## rplX (Large ribosomal subunit protein uL24) in Akkermansia muciniphila [B2UQM2]

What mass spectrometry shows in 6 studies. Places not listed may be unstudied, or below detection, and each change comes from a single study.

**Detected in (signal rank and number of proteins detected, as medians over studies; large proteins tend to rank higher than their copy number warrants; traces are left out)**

  cultured cells  #130 of 1300 (5 studies, 72 to 590)
  feces (Mus musculus with Bacteroides caecimuris with Akkermansia muciniphila)  #1200 of 3900 (1 study)

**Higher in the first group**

  feces of gnotobiotic mice colonized with Bacteroides caecimuris; added Akkermansia muciniphila vs Bacteroides caecimuris alone, in control mice: quantified only in wild type, +Akkermansia (n=6)
  feces of gnotobiotic mice colonized with Bacteroides caecimuris; added Akkermansia muciniphila vs Bacteroides caecimuris alone, in Hsp60-deleted mice: quantified only in Hsp60 deletion, +Akkermansia (n=6)